Pituitary homeobox 1 (PITX1) in Homo sapiens

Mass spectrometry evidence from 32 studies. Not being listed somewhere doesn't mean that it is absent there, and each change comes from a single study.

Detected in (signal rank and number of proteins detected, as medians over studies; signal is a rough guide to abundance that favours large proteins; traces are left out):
- esophagus	rank 1200 of 2100 (1 study)
- HL-60 cells	rank 2200 of 3800 (1 study)
- imBMEP-A cells	rank 2300 of 3500 (1 study)
- MV4-11 cells	rank 3100 of 6000 (5 studies, 1300 to 5300)
- OCI-AML2 cells	rank 3000 of 5200 (2 studies, 2000 to 4000)
- tumor pericytes	rank 3800 of 5600 (1 study)
- K562 cells	rank 4000 of 5800 (2 studies, 2700 to 5300)
- HAP1 cells	rank 4700 of 7100 (1 study)
- HEK293T cells	rank 4700 of 7200 (2 studies, 3600 to 5800)
- Caco-2 cells (Homo sapiens with Severe acute respiratory syndrome coronavirus 2)	rank 5100 of 7400 (1 study)
- prostate cancer cells	rank 6400 of 9600 (1 study)

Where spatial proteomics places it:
- nucleus	NCI-H1975 cells, HEK293 cells
- cytosol, including cytoskeleton (UniProt gives nucleus)	HCC827 cells

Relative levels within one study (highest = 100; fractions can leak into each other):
- bone cancer cell lines 100, large intestine cancer cell lines 73, upper aerodigestive tract cancer cell lines 70, stomach cancer cell lines 66, down to pleura cancer cell lines 35
- HCC70 cells 100, HCC1937 cells 88, HCC1187 cells 77, HCC1954 cells 71, down to LCC2 cells 47
- HCC1937 cells 100, HCC2157 cells 63, HCC1599 cells 62, BT-549 cells 57, down to MDA-MB-453 cells 39
- CAL-33 cells 100, HEK293T cells 38, Jurkat cells 6
- PANC-1 cells 100, Panc 10.05 cells 28, HPAC cells 14, MIA PaCa-2 cells 3, down to SW1990 cells 1

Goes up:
- human WERI-RB1 retinoblastoma cells | etoposide-resistant WERI-ETOR vs parental WERI-RB1 | quantified only in WERI-ETOR (n=5)

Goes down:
- human HepG2 hepatoma cells | acetaminophen vs DMSO vehicle | 3x (n=3)
- human HepG2 hepatoma cells | diclofenac vs DMSO vehicle | 1.8x (n=3)
- human MM.1S multiple myeloma cells | palbociclib (24 h) vs DMSO | 1.6x (n=2)
- human MM.1S multiple myeloma cells | YKL-06-102 (24 h) vs DMSO | 1.6x (n=2)
- human NCI-H660 cells | compound T (48 h) vs DMSO | 1.6x (n=3)

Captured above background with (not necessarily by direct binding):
- BioID streptavidin pull-downs of BirA*-ARGLU1 from human Flp-In T-REx 293 cells vs streptavidin pull-downs of BirA* control from human Flp-In T-REx 293 cells | BirA*-ARGLU1 pull-down vs BirA* alone, both vehicle-treated | quantified only in ARGLU1 vehicle (n=2)
- BioID streptavidin pull-downs of BirA*-GR from human Flp-In T-REx 293 cells vs streptavidin pull-downs of BirA* control from human Flp-In T-REx 293 cells | BirA*-GR pull-down vs BirA* alone, both with dexamethasone | quantified only in GR Dex (n=2)
- streptavidin pull-downs of biotinylated proteins from human HEK293T cells | N-terminal BirA-PAX3-FOXO1 proximity labelling vs BirA alone | quantified only in N-BirA PAX3-FOXO1 (n=4)
- streptavidin pull-downs of biotinylated proteins from human HEK293T cells | C-terminal BirA-PAX3-FOXO1 proximity labelling vs BirA alone | quantified only in C-BirA PAX3-FOXO1 (n=4)
- streptavidin pull-downs of BioID fusions from human LNCaP cells | FOXA1-BioID vs GFP-BioID | 5x (n=3)
- neutravidin pull-downs of biotinylated proteins from human NB4 cells expressing BirA ligase | C/EBPα p42-BirA vs BirA alone | quantified only in p42-BirA (n=8)
- neutravidin pull-downs of biotinylated proteins from human NB4 cells expressing BirA ligase | C/EBPα p30-BirA vs BirA alone | quantified only in p30-BirA (n=4)

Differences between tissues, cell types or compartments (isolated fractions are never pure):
- Homo sapiens HEK293F cells | nuclear fraction vs cytoplasmic fraction | quantified only in nucleus input (n=4)

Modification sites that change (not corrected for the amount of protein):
- K85 acetylation (P78337): human HAP1 cells | MS-275 (3 µM, 24 h) vs untreated | 1.5x lower (n=3)
- K85 acetylation (P78337): human HAP1 cells | HDAC3 knockout with catalytically inactive HDAC3 vs wild type | 1.6x lower (n=3)
- S46 and/or S48 phosphorylation (P78337): human SW-480 colorectal adenocarcinoma cells | LB-100 (4 µM, 12 h) vs untreated | 1.8x lower (n=4)
- S51 phosphorylation (P78337): human SU-DHL-4 cells | additional 10% serum (10 min) vs untreated | 24x higher (n=4)